# Coiled-coil and C2 domain containing 1A (CC2D1A) in Sus scrofa

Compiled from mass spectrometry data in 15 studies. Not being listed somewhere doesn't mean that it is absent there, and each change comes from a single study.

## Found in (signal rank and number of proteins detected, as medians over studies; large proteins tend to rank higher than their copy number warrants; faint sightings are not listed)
- pancreatic ductal organoids	rank 1500 of 8300 (1 study)
- pituitary gland	rank 1600 of 6400 (1 study)
- granulosa cells	rank 2000 of 4300 (1 study)
- heart left ventricle	rank 1900 of 3500 (1 study)
- caudate nucleus	rank 2400 of 5100 (1 study)
- cerebral cortex	rank 2300 of 4600 (1 study)
- anterior pituitary cells	rank 2800 of 6400 (1 study)
- pancreas	rank 2900 of 6500 (2 studies, 2200 to 3600)
- left ventricle	rank 2600 of 5000 (1 study)
- kidney	rank 2100 of 3300 (1 study)
- right ventricle	rank 2800 of 5000 (1 study)
- left atrium	rank 3000 of 5200 (1 study)
- right atrium	rank 3100 of 5200 (1 study)
- lung	rank 3600 of 6100 (1 study)
- lung	rank 3200 of 4600 (1 study)
- endometrium	rank 3600 of 5100 (1 study)
- liver	rank 3800 of 5600 (1 study)

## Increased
- longissimus dorsi muscle of small-body Lijiang pigs; 6 months vs 0 months old, small-body Lijiang pigs: 1.9× (n=3)